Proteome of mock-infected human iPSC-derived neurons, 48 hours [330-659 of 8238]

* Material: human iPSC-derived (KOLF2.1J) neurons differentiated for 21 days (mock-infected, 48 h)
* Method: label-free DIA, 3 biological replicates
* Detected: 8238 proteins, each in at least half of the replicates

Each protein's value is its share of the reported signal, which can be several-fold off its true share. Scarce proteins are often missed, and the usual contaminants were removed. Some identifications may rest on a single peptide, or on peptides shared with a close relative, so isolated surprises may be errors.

330. AP2A2/AP2A1, AP-2 complex subunit alpha-2 [450 ppm]
331. HP1BP3, Heterochromatin protein 1-binding protein 3 [450 ppm]
332. ADD1, Alpha-adducin [450 ppm]
333. BLMH, Bleomycin hydrolase [440 ppm]
334. ALDH1A2/ALDH2, Retinal dehydrogenase 2 [440 ppm]
335. DHX9, ATP-dependent RNA helicase A [440 ppm]
336. KHDRBS1, KH domain-containing, RNA-binding, signal transduction-associated protein 1 [440 ppm]
337. HSD17B10, 3-hydroxyacyl-CoA dehydrogenase type-2 [440 ppm]
338. RPL7A, Large ribosomal subunit protein eL8 [440 ppm]
339. GPC2, Glypican-2 [440 ppm]
340. MYH10/MYH14, Myosin-10 [440 ppm]
341. AP2M1, AP-2 complex subunit mu [440 ppm]
342. SRSF7, Serine/arginine-rich splicing factor 7 [440 ppm]
343. CTSB, Cathepsin B [440 ppm]
344. H2BC20P/H2BC19P/H2BC17/…, Putative histone H2B type 2-C [440 ppm]
345. RPL31, Large ribosomal subunit protein eL31 [430 ppm]
346. GNAQ, Guanine nucleotide-binding protein G(q) subunit alpha [430 ppm]
347. RPS15A, Small ribosomal subunit protein uS8 [430 ppm]
348. PGM2L1, Glucose 1,6-bisphosphate synthase [430 ppm]
349. ANXA2P2/ANXA2, Putative annexin A2-like protein [430 ppm]
350. NME1, Nucleoside diphosphate kinase A [420 ppm]
351. CALR, Calreticulin [420 ppm]
352. SEPTIN5, Septin-5 [420 ppm]
353. MTCH2, Mitochondrial carrier homolog 2 [420 ppm]
354. RPLP0, Large ribosomal subunit protein uL10 [420 ppm]
355. PABPC1/PABPC1L, Polyadenylate-binding protein 1 [420 ppm]
356. MSN, Moesin [420 ppm]
357. MAP6, Microtubule-associated protein 6 [420 ppm]
358. RPL10A, Large ribosomal subunit protein uL1 [420 ppm]
359. PSMC3, 26S proteasome regulatory subunit 6A [420 ppm]
360. SRSF4/SRSF6, Serine/arginine-rich splicing factor 4 [420 ppm]
361. PPA1, Inorganic pyrophosphatase [420 ppm]
362. VAPA, Vesicle-associated membrane protein-associated protein A [410 ppm]
363. DDAH1, N(G),N(G)-dimethylarginine dimethylaminohydrolase 1 [410 ppm]
364. NCL, Nucleolin [410 ppm]
365. SNRPD3, Small nuclear ribonucleoprotein Sm D3 [410 ppm]
366. TRIM2, Tripartite motif-containing protein 2 [410 ppm]
367. RPL26/RPL26L1, Large ribosomal subunit protein uL24 [410 ppm]
368. FH, Fumarate hydratase, mitochondrial [410 ppm]
369. SNRPE, Small nuclear ribonucleoprotein E [410 ppm]
370. ARL8A, ADP-ribosylation factor-like protein 8A [400 ppm]
371. PTPA, Serine/threonine-protein phosphatase 2A activator [400 ppm]
372. DBN1, Drebrin [400 ppm]
373. PSMC1, 26S proteasome regulatory subunit 4 [400 ppm]
374. GDAP1L1, Ganglioside-induced differentiation-associated protein 1-like 1 [400 ppm]
375. RPS28, Small ribosomal subunit protein eS28 [400 ppm]
376. FKBP3, Peptidyl-prolyl cis-trans isomerase FKBP3 [390 ppm]
377. PSMA6, Proteasome subunit alpha type-6 [390 ppm]
378. SYNCRIP, Heterogeneous nuclear ribonucleoprotein Q [390 ppm]
379. AP1B1/AP2B1, AP-1 complex subunit beta-1 [390 ppm]
380. PSMD2, 26S proteasome non-ATPase regulatory subunit 2 [380 ppm]
381. RBMX/RBMXL1, RNA-binding motif protein, X chromosome [380 ppm]
382. HNRNPA0, Heterogeneous nuclear ribonucleoprotein A0 [380 ppm]
383. ARPC3, Actin-related protein 2/3 complex subunit 3 [380 ppm]
384. OLA1, Obg-like ATPase 1 [380 ppm]
385. HNRNPUL2, Heterogeneous nuclear ribonucleoprotein U-like protein 2 [380 ppm]
386. VPS35, Vacuolar protein sorting-associated protein 35 [380 ppm]
387. GLO1, Lactoylglutathione lyase [380 ppm]
388. MYEF2, Myelin expression factor 2 [380 ppm]
389. RPL23A, Large ribosomal subunit protein uL23 [380 ppm]
390. RPL18A, Large ribosomal subunit protein eL20 [380 ppm]
391. SRP14, Signal recognition particle 14 kDa protein [380 ppm]
392. RPL22, Large ribosomal subunit protein eL22 [370 ppm]
393. CIRBP, Cold-inducible RNA-binding protein [370 ppm]
394. RPL12, Large ribosomal subunit protein uL11 [370 ppm]
395. GLUD1/GLUD2, Glutamate dehydrogenase 1, mitochondrial [370 ppm]
396. RPSA, Small ribosomal subunit protein uS2 [370 ppm]
397. SRSF2, Serine/arginine-rich splicing factor 2 [370 ppm]
398. RPL15, Large ribosomal subunit protein eL15 [370 ppm]
399. SUB1, Activated RNA polymerase II transcriptional coactivator p15 [370 ppm]
400. CMPK1, UMP-CMP kinase [370 ppm]
401. ARPC1A, Actin-related protein 2/3 complex subunit 1A [370 ppm]
402. APEX1, DNA repair nuclease/redox regulator APEX1 [360 ppm]
403. PDHA1/PDHA2, Pyruvate dehydrogenase E1 component subunit alpha, somatic form, mitochondrial [360 ppm]
404. AKR1C2/AKR1C1, Aldo-keto reductase family 1 member C2 [360 ppm]
405. RPL24, Large ribosomal subunit protein eL24 [360 ppm]
406. ACTR1A, Alpha-centractin [360 ppm]
407. RPL21, Large ribosomal subunit protein eL21 [360 ppm]
408. ATP6V0A1, V-type proton ATPase 116 kDa subunit a 1 [360 ppm]
409. ISYNA1, Inositol-3-phosphate synthase 1 [360 ppm]
410. ESD, S-formylglutathione hydrolase [360 ppm]
411. ANK2, Ankyrin-2 [360 ppm]
412. ARL3, ADP-ribosylation factor-like protein 3 [350 ppm]
413. SLC25A11, Mitochondrial 2-oxoglutarate/malate carrier protein [350 ppm]
414. GARS1, Glycine--tRNA ligase [350 ppm]
415. RPL32, Large ribosomal subunit protein eL32 [350 ppm]
416. PRXL2A, Peroxiredoxin-like 2A [350 ppm]
417. AP2S1, AP-2 complex subunit sigma [350 ppm]
418. CKAP4, Cytoskeleton-associated protein 4 [350 ppm]
419. PRMT1, Protein arginine N-methyltransferase 1 [350 ppm]
420. FDPS, Farnesyl pyrophosphate synthase [340 ppm]
421. DYNC1LI1, Cytoplasmic dynein 1 light intermediate chain 1 [340 ppm]
422. UBE2V1, Ubiquitin-conjugating enzyme E2 variant 1 [340 ppm]
423. HSDL1, Inactive hydroxysteroid dehydrogenase-like protein 1 [340 ppm]
424. HAGH, Hydroxyacylglutathione hydrolase, mitochondrial [340 ppm]
425. RPL11, Large ribosomal subunit protein uL5 [340 ppm]
426. POTEI/POTEJ/POTEF/…, POTE ankyrin domain family member I [340 ppm]
427. RPL28, Large ribosomal subunit protein eL28 [340 ppm]
428. RPL3, Large ribosomal subunit protein uL3 [340 ppm]
429. PSMB4, Proteasome subunit beta type-4 [340 ppm]
430. COPA, Coatomer subunit alpha [340 ppm]
431. SUCLA2, Succinate--CoA ligase [ADP-forming] subunit beta, mitochondrial [340 ppm]
432. RPS24, Small ribosomal subunit protein eS24 [330 ppm]
433. CALM3/CALM1/CALM2, Calmodulin-3 [330 ppm]
434. HNRNPL, Heterogeneous nuclear ribonucleoprotein L [330 ppm]
435. MARCKS, Myristoylated alanine-rich C-kinase substrate [330 ppm]
436. RPS5, Small ribosomal subunit protein uS7 [330 ppm]
437. RPL9, Large ribosomal subunit protein uL6 [330 ppm]
438. DYNLL1/DYNLL2, Dynein light chain 1, cytoplasmic [330 ppm]
439. RPS11, Small ribosomal subunit protein uS17 [330 ppm]
440. DDOST, Dolichyl-diphosphooligosaccharide--protein glycosyltransferase 48 kDa subunit [330 ppm]
441. PAFAH1B2, Platelet-activating factor acetylhydrolase IB subunit alpha2 [330 ppm]
442. BCAT1, Branched-chain-amino-acid aminotransferase, cytosolic [330 ppm]
443. IPO5, Importin-5 [330 ppm]
444. CTBP1/CTBP2, C-terminal-binding protein 1 [320 ppm]
445. RPN1, Dolichyl-diphosphooligosaccharide--protein glycosyltransferase subunit 1 [320 ppm]
446. DNM1L, Dynamin-1-like protein [320 ppm]
447. ACTN4, Alpha-actinin-4 [320 ppm]
448. SPTAN1, Spectrin alpha chain, non-erythrocytic 1 [320 ppm]
449. ANXA5, Annexin A5 [320 ppm]
450. RPS23, Small ribosomal subunit protein uS12 [320 ppm]
451. NRAS/HRAS, GTPase NRas [320 ppm]
452. PGLS, 6-phosphogluconolactonase [320 ppm]
453. PSMB7, Proteasome subunit beta type-7 [320 ppm]
454. FABP3, Fatty acid-binding protein, heart [320 ppm]
455. ARHGDIA, Rho GDP-dissociation inhibitor 1 [320 ppm]
456. CTTN, Src substrate cortactin [320 ppm]
457. OTUB1, Ubiquitin thioesterase OTUB1 [320 ppm]
458. TRIM28, Transcription intermediary factor 1-beta [320 ppm]
459. GLRX3, Glutaredoxin-3 [310 ppm]
460. AASDHPPT, L-aminoadipate-semialdehyde dehydrogenase-phosphopantetheinyl transferase [310 ppm]
461. RPL23, Large ribosomal subunit protein uL14 [310 ppm]
462. PPP1R7, Protein phosphatase 1 regulatory subunit 7 [310 ppm]
463. CRABP2, Cellular retinoic acid-binding protein 2 [310 ppm]
464. EIF4A2, Eukaryotic initiation factor 4A-II [310 ppm]
465. HMGA1, High mobility group protein HMG-I/HMG-Y [310 ppm]
466. RPS20, Small ribosomal subunit protein uS10 [310 ppm]
467. ACP1, Low molecular weight phosphotyrosine protein phosphatase [310 ppm]
468. RARS1, Arginine--tRNA ligase, cytoplasmic [310 ppm]
469. OXCT1, Succinyl-CoA:3-ketoacid coenzyme A transferase 1, mitochondrial [310 ppm]
470. ELAVL2, ELAV-like protein 2 [310 ppm]
471. ATP6V1H, V-type proton ATPase subunit H [300 ppm]
472. PSMC5, 26S proteasome regulatory subunit 8 [300 ppm]
473. NCDN, Neurochondrin [300 ppm]
474. NUTF2, Nuclear transport factor 2 [300 ppm]
475. DHCR24, Delta(24)-sterol reductase [300 ppm]
476. ACAT1, Acetyl-CoA acetyltransferase, mitochondrial [300 ppm]
477. ATP6V1C1, V-type proton ATPase subunit C 1 [300 ppm]
478. CARS1, Cysteine--tRNA ligase, cytoplasmic [300 ppm]
479. SAR1B, Small COPII coat GTPase SAR1B [300 ppm]
480. TMOD2, Tropomodulin-2 [300 ppm]
481. SNAP91, Clathrin coat assembly protein AP180 [300 ppm]
482. RPL8, Large ribosomal subunit protein uL2 [300 ppm]
483. GNAI2, Guanine nucleotide-binding protein G(i) subunit alpha-2 [300 ppm]
484. NSDHL, Sterol-4-alpha-carboxylate 3-dehydrogenase, decarboxylating [300 ppm]
485. CORO1A, Coronin-1A [300 ppm]
486. PSMA3, Proteasome subunit alpha type-3 [300 ppm]
487. PSMC6, 26S proteasome regulatory subunit 10B [300 ppm]
488. RPL10L/RPL10, Ribosomal protein uL16-like [300 ppm]
489. RAB18, Ras-related protein Rab-18 [290 ppm]
490. NAGK, N-acetyl-D-glucosamine kinase [290 ppm]
491. RPS26P11/RPS26, Putative ribosomal protein eS26-like [290 ppm]
492. TXNL1, Thioredoxin-like protein 1 [290 ppm]
493. ATP5ME, ATP synthase F(0) complex subunit e, mitochondrial [290 ppm]
494. GET3, ATPase GET3 [290 ppm]
495. PRPS1L1/PRPS2/PRPS1, Ribose-phosphate pyrophosphokinase 3 [290 ppm]
496. RPL13AP3/RPL13A, Putative ribosomal protein uL13-like [290 ppm]
497. COX4I1, Cytochrome c oxidase subunit 4 isoform 1, mitochondrial [290 ppm]
498. ATAT1, Alpha-tubulin N-acetyltransferase 1 [290 ppm]
499. MARS1, Methionine--tRNA ligase, cytoplasmic [290 ppm]
500. SET/SETSIP, Protein SET [290 ppm]
501. PSMD11, 26S proteasome non-ATPase regulatory subunit 11 [290 ppm]
502. CNTFR, Ciliary neurotrophic factor receptor subunit alpha [290 ppm]
503. ATP2B1/ATP2B4, Plasma membrane calcium-transporting ATPase 1 [290 ppm]
504. PCMT1, Protein-L-isoaspartate(D-aspartate) O-methyltransferase [290 ppm]
505. RPL36, Large ribosomal subunit protein eL36 [290 ppm]
506. RAB6B, Ras-related protein Rab-6B [280 ppm]
507. CRIP2, Cysteine-rich protein 2 [280 ppm]
508. PSMC2, 26S proteasome regulatory subunit 7 [280 ppm]
509. CPNE1, Copine-1 [280 ppm]
510. DDAH2, Putative hydrolase DDAH2 [280 ppm]
511. RPL38, Large ribosomal subunit protein eL38 [280 ppm]
512. SFXN3, Sideroflexin-3 [280 ppm]
513. PSMC4, 26S proteasome regulatory subunit 6B [280 ppm]
514. RPS27L/RPS27, Ribosomal protein eS27-like [280 ppm]
515. TOMM40, Mitochondrial import receptor subunit TOM40 homolog [280 ppm]
516. MAPK8, Mitogen-activated protein kinase 8 [280 ppm]
517. TMED10, Transmembrane emp24 domain-containing protein 10 [280 ppm]
518. TBCB, Tubulin-folding cofactor B [280 ppm]
519. SOD1, Superoxide dismutase [Cu-Zn] [280 ppm]
520. RAB33B, Ras-related protein Rab-33B [280 ppm]
521. TALDO1, Transaldolase [280 ppm]
522. HINT1, Adenosine 5'-monophosphoramidase HINT1 [280 ppm]
523. RUVBL1, RuvB-like 1 [280 ppm]
524. DARS1, Aspartate--tRNA ligase, cytoplasmic [270 ppm]
525. HNRNPH3, Heterogeneous nuclear ribonucleoprotein H3 [270 ppm]
526. ACADM, Medium-chain specific acyl-CoA dehydrogenase, mitochondrial [270 ppm]
527. TARDBP, TAR DNA-binding protein 43 [270 ppm]
528. VPS26A, Vacuolar protein sorting-associated protein 26A [270 ppm]
529. MAP4, Microtubule-associated protein 4 [270 ppm]
530. NDUFA13, NADH dehydrogenase [ubiquinone] 1 alpha subcomplex subunit 13 [270 ppm]
531. PAK2, Serine/threonine-protein kinase PAK 2 [270 ppm]
532. GDAP1, Ganglioside-induced differentiation-associated protein 1 [270 ppm]
533. PSMB1, Proteasome subunit beta type-1 [270 ppm]
534. CLASP2, CLIP-associating protein 2 [270 ppm]
535. CAMK2B, Calcium/calmodulin-dependent protein kinase type II subunit beta [270 ppm]
536. SNRNP70, U1 small nuclear ribonucleoprotein 70 kDa [270 ppm]
537. LMNB1, Lamin-B1 [270 ppm]
538. SNRPD2, Small nuclear ribonucleoprotein Sm D2 [270 ppm]
539. TOMM70, Mitochondrial import receptor subunit TOM70 [270 ppm]
540. SFN, 14-3-3 protein sigma [270 ppm]
541. OXSR1, Serine/threonine-protein kinase OSR1 [270 ppm]
542. CTNNA2/CTNNA1, Catenin alpha-2 [270 ppm]
543. CPE, Carboxypeptidase E [270 ppm]
544. DDX17, Probable ATP-dependent RNA helicase DDX17 [270 ppm]
545. WARS1, Tryptophan--tRNA ligase, cytoplasmic [270 ppm]
546. STX1B, Syntaxin-1B [270 ppm]
547. SLC3A2, Amino acid transporter heavy chain SLC3A2 [260 ppm]
548. RPL35, Large ribosomal subunit protein uL29 [260 ppm]
549. SLC25A12, Electrogenic aspartate/glutamate antiporter SLC25A12, mitochondrial [260 ppm]
550. RUVBL2, RuvB-like 2 [260 ppm]
551. ETFA, Electron transfer flavoprotein subunit alpha, mitochondrial [260 ppm]
552. RPS6, Small ribosomal subunit protein eS6 [260 ppm]
553. PSMB3, Proteasome subunit beta type-3 [260 ppm]
554. ATP8A1, Phospholipid-transporting ATPase IA [260 ppm]
555. SLC25A1, Tricarboxylate transport protein, mitochondrial [260 ppm]
556. FARSB, Phenylalanine--tRNA ligase beta subunit [260 ppm]
557. PDHB, Pyruvate dehydrogenase E1 component subunit beta, mitochondrial [260 ppm]
558. PRAF2, PRA1 family protein 2 [260 ppm]
559. YARS1, Tyrosine--tRNA ligase, cytoplasmic [260 ppm]
560. LRRC47, Leucine-rich repeat-containing protein 47 [250 ppm]
561. HSP90AB4P, Putative heat shock protein HSP 90-beta 4 [250 ppm]
562. IARS1, Isoleucine--tRNA ligase, cytoplasmic [250 ppm]
563. RPL17, Large ribosomal subunit protein uL22 [250 ppm]
564. ATIC, Bifunctional purine biosynthesis protein ATIC [250 ppm]
565. RALY, RNA-binding protein Raly [250 ppm]
566. RNH1, Ribonuclease inhibitor [250 ppm]
567. LIN28A, Protein lin-28 homolog A [250 ppm]
568. NACA, Nascent polypeptide-associated complex subunit alpha, muscle-specific form [250 ppm]
569. SND1, Staphylococcal nuclease domain-containing protein 1 [250 ppm]
570. PPA2, Inorganic pyrophosphatase 2, mitochondrial [250 ppm]
571. RTCB, RNA-splicing ligase RtcB homolog [250 ppm]
572. ECHS1, Enoyl-CoA hydratase, mitochondrial [250 ppm]
573. GNAZ, Guanine nucleotide-binding protein G(z) subunit alpha [250 ppm]
574. SEPTIN2, Septin-2 [250 ppm]
575. PSMA5, Proteasome subunit alpha type-5 [250 ppm]
576. TXN, Thioredoxin [250 ppm]
577. TMEM97, Sigma intracellular receptor 2 [240 ppm]
578. RPL34, Large ribosomal subunit protein eL34 [240 ppm]
579. AARS1, Alanine--tRNA ligase, cytoplasmic [240 ppm]
580. GAP43, Neuromodulin [240 ppm]
581. KIF2A, Kinesin-like protein KIF2A [240 ppm]
582. SNCA, Alpha-synuclein [240 ppm]
583. ALYREF, THO complex subunit 4 [240 ppm]
584. APMAP, Adipocyte plasma membrane-associated protein [240 ppm]
585. CSK, Tyrosine-protein kinase CSK [240 ppm]
586. SSB, Lupus La protein [240 ppm]
587. U2AF2, Splicing factor U2AF 65 kDa subunit [240 ppm]
588. NNT, NAD(P) transhydrogenase, mitochondrial [240 ppm]
589. FN3K, Fructosamine-3-kinase [240 ppm]
590. RPS17, Small ribosomal subunit protein eS17 [240 ppm]
591. C1QBP, Complement component 1 Q subcomponent-binding protein, mitochondrial [240 ppm]
592. CNN3, Calponin-3 [240 ppm]
593. SCCPDH, Saccharopine dehydrogenase-like oxidoreductase [240 ppm]
594. ZC2HC1A, Zinc finger C2HC domain-containing protein 1A [240 ppm]
595. SLC25A24, Mitochondrial adenyl nucleotide antiporter SLC25A24 [240 ppm]
596. GSTO1, Glutathione S-transferase omega-1 [240 ppm]
597. CFL2, Cofilin-2 [240 ppm]
598. PREP, Prolyl endopeptidase [240 ppm]
599. SSR4, Translocon-associated protein subunit delta [240 ppm]
600. SEPTIN6, Septin-6 [240 ppm]
601. CORO1B, Coronin-1B [240 ppm]
602. CTNND2, Catenin delta-2 [230 ppm]
603. UBE2M, NEDD8-conjugating enzyme Ubc12 [230 ppm]
604. HDGF, Hepatoma-derived growth factor [230 ppm]
605. NARS1, Asparagine--tRNA ligase, cytoplasmic [230 ppm]
606. SERBP1, SERPINE1 mRNA-binding protein 1 [230 ppm]
607. PAK1, Serine/threonine-protein kinase PAK 1 [230 ppm]
608. RPS19, Small ribosomal subunit protein eS19 [230 ppm]
609. MAPK1, Mitogen-activated protein kinase 1 [230 ppm]
610. CTPS1/CTPS2, CTP synthase 1 [230 ppm]
611. PLXNA4, Plexin-A4 [230 ppm]
612. NDUFA9, NADH dehydrogenase [ubiquinone] 1 alpha subcomplex subunit 9, mitochondrial [230 ppm]
613. HMGB3, High mobility group protein B3 [230 ppm]
614. NDUFB10, NADH dehydrogenase [ubiquinone] 1 beta subcomplex subunit 10 [230 ppm]
615. VARS1, Valine--tRNA ligase [230 ppm]
616. NAP1L1, Nucleosome assembly protein 1-like 1 [230 ppm]
617. SYN1, Synapsin-1 [230 ppm]
618. PRKAR2A, cAMP-dependent protein kinase type II-alpha regulatory subunit [230 ppm]
619. COX6C, Cytochrome c oxidase subunit 6C [230 ppm]
620. GNAS, Guanine nucleotide-binding protein G(s) subunit alpha isoforms short [230 ppm]
621. VPS4A, Vacuolar protein sorting-associated protein 4A [230 ppm]
622. ENOPH1, Enolase-phosphatase E1 [230 ppm]
623. FYN/SRC/YES1, Tyrosine-protein kinase Fyn [230 ppm]
624. TNPO1, Transportin-1 [230 ppm]
625. LRRC59, Leucine-rich repeat-containing protein 59 [230 ppm]
626. SHMT2, Serine hydroxymethyltransferase, mitochondrial [230 ppm]
627. PSMA2, Proteasome subunit alpha type-2 [230 ppm]
628. GPHN, Gephyrin [230 ppm]
629. AHSA1, Activator of 90 kDa heat shock protein ATPase homolog 1 [220 ppm]
630. GSTM3, Glutathione S-transferase Mu 3 [220 ppm]
631. HNRNPAB, Heterogeneous nuclear ribonucleoprotein A/B [220 ppm]
632. ATXN10, Ataxin-10 [220 ppm]
633. PSAT1, Phosphoserine aminotransferase [220 ppm]
634. NUDT3, Diphosphoinositol polyphosphate phosphohydrolase 1 [220 ppm]
635. DDX1, ATP-dependent RNA helicase DDX1 [220 ppm]
636. NPTN, Neuroplastin [220 ppm]
637. ARL8B, ADP-ribosylation factor-like protein 8B [220 ppm]
638. FDFT1, Squalene synthase [220 ppm]
639. GNAI1, Guanine nucleotide-binding protein G(i) subunit alpha-1 [220 ppm]
640. PLPPR1, Phospholipid phosphatase-related protein type 1 [220 ppm]
641. SSBP1, Single-stranded DNA-binding protein, mitochondrial [220 ppm]
642. ATP1B3, Sodium/potassium-transporting ATPase subunit beta-3 [220 ppm]
643. PSMB6, Proteasome subunit beta type-6 [220 ppm]
644. TOMM22, Mitochondrial import receptor subunit TOM22 homolog [220 ppm]
645. PPP3CB/PPP3CA/PPP3CC, Serine/threonine-protein phosphatase 2B catalytic subunit beta isoform [220 ppm]
646. ELAVL1, ELAV-like protein 1 [220 ppm]
647. PRKDC, DNA-dependent protein kinase catalytic subunit [220 ppm]
648. PPME1, Protein phosphatase methylesterase 1 [220 ppm]
649. PSMD14, 26S proteasome non-ATPase regulatory subunit 14 [220 ppm]
650. PSMD12, 26S proteasome non-ATPase regulatory subunit 12 [220 ppm]
651. SV2A, Synaptic vesicle glycoprotein 2A [220 ppm]
652. FARSA, Phenylalanine--tRNA ligase alpha subunit [220 ppm]
653. PPP1CB, Serine/threonine-protein phosphatase PP1-beta catalytic subunit [220 ppm]
654. QDPR, Dihydropteridine reductase [220 ppm]
655. PSMB5, Proteasome subunit beta type-5 [220 ppm]
656. PSMD1, 26S proteasome non-ATPase regulatory subunit 1 [220 ppm]
657. LASP1, LIM and SH3 domain protein 1 [210 ppm]
658. HMGCS1, Hydroxymethylglutaryl-CoA synthase, cytoplasmic [210 ppm]
659. SLC25A13, Electrogenic aspartate/glutamate antiporter SLC25A13, mitochondrial [210 ppm]